**FA 19:0**

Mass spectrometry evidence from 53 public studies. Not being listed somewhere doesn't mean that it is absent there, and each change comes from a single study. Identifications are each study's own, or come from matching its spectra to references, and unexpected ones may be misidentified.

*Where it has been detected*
- blood plasma (Homo sapiens)	14 studies
- blood serum (Mus musculus)	6 studies
- feces (Mus musculus)	3 studies
- blood plasma (Mus musculus)	3 studies
- skeletal muscle (Bos taurus)	2 studies
- blood serum (Homo sapiens)	2 studies
- heart (Mus musculus)	2 studies
- basal ganglia (Mus musculus)	2 studies
- cerebellum (Mus musculus)	2 studies
- cerebral cortex (Mus musculus)	2 studies
- hippocampus (Mus musculus)	2 studies
- hypothalamus (Mus musculus)	2 studies
- medulla (Mus musculus)	2 studies
- midbrain (Mus musculus)	2 studies
- olfactory bulb (Mus musculus)	2 studies
- pons (Mus musculus)	2 studies
- thalamus (Mus musculus)	2 studies
- colon contents (Mus musculus)	2 studies
- cecal contents (Mus musculus)	2 studies
- right ventricle (Rattus norvegicus)	2 studies
- MDCK cells (Canis lupus familiaris)	1 study
- iPSC-derived cardiomyocytes (Homo sapiens)	1 study
- liver (Homo sapiens)	1 study
- fallopian tube epithelial cells (Homo sapiens)	1 study
- ovarian cancer cells (Homo sapiens)	1 study
- left ventricle (Homo sapiens)	1 study
- feces (Homo sapiens)	1 study
- blood (Homo sapiens)	1 study
- mammary epithelial stem-like cells (Homo sapiens)	1 study
- brain (Mesocricetus auratus)	1 study
- adrenal gland (Mus musculus)	1 study
- brain (Mus musculus)	1 study
- brown adipose tissue (Mus musculus)	1 study
- ear skin (Mus musculus)	1 study
- eye (Mus musculus)	1 study
- kidney (Mus musculus)	1 study
- skeletal muscle (Mus musculus)	1 study
- small intestine (Mus musculus)	1 study
- white adipose tissue (Mus musculus)	1 study
- blood plasma (Mus musculus with Plasmodium chabaudi)	1 study
- cecum (Mus musculus with Escherichia coli)	1 study
- cecum (Mus musculus)	1 study
- blood serum (Mus musculus with Toxoplasma gondii)	1 study
- cultured kidney cells (Mus musculus)	1 study
- lung (Mus musculus)	1 study
- lung (Mus musculus with Mycobacterium tuberculosis)	1 study
- colon mucosa (Mus musculus)	1 study
- proximal small intestine contents (Mus musculus)	1 study
- mid small intestine contents (Mus musculus)	1 study
- distal small intestine contents (Mus musculus)	1 study
- extensor digitorum longus muscle (Mus musculus)	1 study
- soleus muscle (Mus musculus)	1 study
- gastrocnemius muscle (Mus musculus)	1 study
- rumen fluid (Ovis aries)	1 study
- blood plasma (Rattus norvegicus)	1 study
- feces (microbial community with Homo sapiens)	1 study

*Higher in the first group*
- pasture-finished vs grain-finished [cooked pectoralis profundus muscle of Black Angus cattle]: 1.9-fold (n=18)

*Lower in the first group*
- low-dose glucagon infusion 4 h vs before infusion [blood plasma of healthy adults with overweight or obesity]: 1.6-fold (n=11)
- high-dose glucagon infusion 4 h vs before infusion [blood plasma of healthy adults with overweight or obesity]: 1.8-fold (n=10)
- Toxoplasma gondii infection (9 weeks) vs uninfected [serum of adult male C57BL/6 mice]: 1.5-fold (n=8)
- type 2 diabetes mellitus vs healthy control [serum of adults]: 1.7-fold (n=100)
- high-fat diet vs normal diet [serum of 6-week-old female CB-17 SCID mice]: 1.8-fold (n=5)
- Fads2 knockout vs wild type [brown adipose tissue of 8-10 week old male C57BL/6J mice]: 1.8-fold (n=3)